**Oryza sativa Os10g0467600, Eukaryotic translation initiation factor isoform 4E-2 [P48600]**

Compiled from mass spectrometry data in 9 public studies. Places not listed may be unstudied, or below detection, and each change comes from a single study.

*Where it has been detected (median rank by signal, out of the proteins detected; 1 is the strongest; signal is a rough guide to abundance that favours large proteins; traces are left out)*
• seed: rank 890 of 6000 (1 study)
• shoot: rank 1400 of 4300 (1 study)
• shoot (Oryza sativa with Rhizoctonia solani): rank 1400 of 4300 (1 study)
• seedling: rank 1400 of 4200 (1 study)
• cultured cells: rank 1100 of 1900 (1 study)
• leaf: rank 2200 of 6800 (6 studies, 600 to 6500)

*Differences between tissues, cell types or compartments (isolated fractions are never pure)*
• seed vs leaf [Oryza sativa]: 3.2-fold higher (n=3)